# Dmel\CG12766 – Aldo_ket_red domain-containing protein, Drosophila melanogaster

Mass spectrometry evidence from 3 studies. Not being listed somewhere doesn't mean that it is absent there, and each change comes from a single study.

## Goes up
dissected guts of adult female Drosophila melanogaster | P. entomophila infection (16 h) vs uninfected | 1.8× (n=5)
Drosophila melanogaster prepupae | Lsp2 knockdown vs control | 3.5× (n=6)

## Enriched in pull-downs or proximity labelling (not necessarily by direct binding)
NeutrAvidin pull-downs of biotinylated proteins from fat body of Drosophila melanogaster larvae 6 h after wing imaginal disc ablation | cytosolic V5-TurboID vs lacZ without TurboID | quantified only in cytosolic V5-TurboID (n=3)
NeutrAvidin pull-downs of biotinylated proteins from fat body of non-ablated Drosophila melanogaster larvae, sampled at the 0 h time point | cytosolic V5-TurboID vs lacZ without TurboID | quantified only in cytosolic V5-TurboID (n=3)